Title: GDF11, Growth/differentiation factor 11 in Homo sapiens [O95390]

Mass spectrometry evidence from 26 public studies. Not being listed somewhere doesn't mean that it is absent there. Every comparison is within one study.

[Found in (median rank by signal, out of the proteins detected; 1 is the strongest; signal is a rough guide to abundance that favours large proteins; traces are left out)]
lens capsule | #160 of 700 (2 studies, 130 to 180)
aqueous humor | #530 of 1100 (3 studies, 480 to 1000)
cerebrospinal fluid | #640 of 1100 (8 studies, middle half 540 to 670)
anterior lens capsule | #2400 of 5500 (1 study)
midbrain organoids | #3700 of 6300 (1 study)
cerebral organoids | #4300 of 7800 (1 study)
iPSC-derived retinal pigment epithelium | #5000 of 7600 (1 study)
iPSC-derived dopaminergic neurons | #5800 of 8800 (1 study)

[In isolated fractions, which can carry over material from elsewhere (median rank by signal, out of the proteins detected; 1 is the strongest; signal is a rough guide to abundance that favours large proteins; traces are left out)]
HEK293T cells, culture medium | #430 of 1600 (1 study)

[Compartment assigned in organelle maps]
cytosol (UniProt gives secreted) | iNeurons

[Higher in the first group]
microsatellite stable colorectal cancer vs healthy colon — newly synthesized secreted proteins in culture medium of patient-derived colon organoids — 28-fold (n=3)
day 4 vs day 0 of neuronal differentiation — H9 human embryonic stem cells differentiating into induced neurons by NGN2 induction — 1.8-fold (n=2)
day 6 vs day 0 of neuronal differentiation — H9 human embryonic stem cells differentiating into induced neurons by NGN2 induction — 2.2-fold (n=2)
day 8 vs day 0 of neuronal differentiation — H9 human embryonic stem cells differentiating into induced neurons by NGN2 induction — 3.1-fold (n=2)
day 10 vs day 0 of neuronal differentiation — H9 human embryonic stem cells differentiating into induced neurons by NGN2 induction — 3-fold (n=2)
day 12 vs day 0 of neuronal differentiation — H9 human embryonic stem cells differentiating into induced neurons by NGN2 induction — 3.3-fold (n=2)
day 7 of neuronal induction vs undifferentiated iPSCs — human iPSC-derived cells carrying doxycycline-inducible NGN2, cultured feeder-free — quantified only in Day 7 neurons (n=3)
day 14 of neuronal induction vs undifferentiated iPSCs — human iPSC-derived cells carrying doxycycline-inducible NGN2, cultured feeder-free — quantified only in Day 14 neurons (n=3)
pro-fibrotic conditions (no bFGF, higher seeding density) vs control (bFGF) — decellularized extracellular matrix deposited by iPSC-derived cardiac fibroblasts — 2.8-fold (n=3)

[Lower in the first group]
12 h after enzymatic dissociation vs undissociated monolayer — human induced pluripotent stem cell-derived retinal pigment epithelium monolayers — 2.1-fold (n=3)
48 h after enzymatic dissociation vs undissociated monolayer — human induced pluripotent stem cell-derived retinal pigment epithelium monolayers — 2-fold (n=3)

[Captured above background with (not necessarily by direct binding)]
guanidine-extracted ECM-enriched fraction vs tissue lysis buffer soluble fraction — engineered vascular tissues (fibrin-based 3D hydrogels) from primary human aortic smooth muscle cells, deglycosylated — quantified only in GuHCl ECM (n=7)
biotinylated glycoproteins vs non-biotinylated background, parental cells — culture medium of human 293T cells — quantified only in PAR secretome (n=4)